**Os07g0159800 protein (OJ1714_H10.115), Oryza sativa [A3BGR7]**

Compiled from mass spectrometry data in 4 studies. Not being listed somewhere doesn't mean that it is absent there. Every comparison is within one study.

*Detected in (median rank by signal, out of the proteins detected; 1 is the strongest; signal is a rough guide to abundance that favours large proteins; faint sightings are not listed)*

  leaf	no. 410 of 7800 (3 studies, 330 to 1300)
  seed	no. 360 of 6000 (1 study)
  seedling	no. 620 of 4200 (1 study)